# Oryza sativa Os02g0203700 protein (Os02g0203700)

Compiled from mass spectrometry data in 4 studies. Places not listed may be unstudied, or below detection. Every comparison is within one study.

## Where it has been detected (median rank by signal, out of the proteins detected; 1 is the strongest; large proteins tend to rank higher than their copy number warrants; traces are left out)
- cultured cells | rank 450 of 1900 (1 study)
- leaf | rank 1600 of 7700 (2 studies, 770 to 2400)
- shoot | rank 2100 of 4300 (1 study)
- shoot (Oryza sativa with Rhizoctonia solani) | rank 2100 of 4300 (1 study)
- seed | rank 3000 of 6000 (1 study)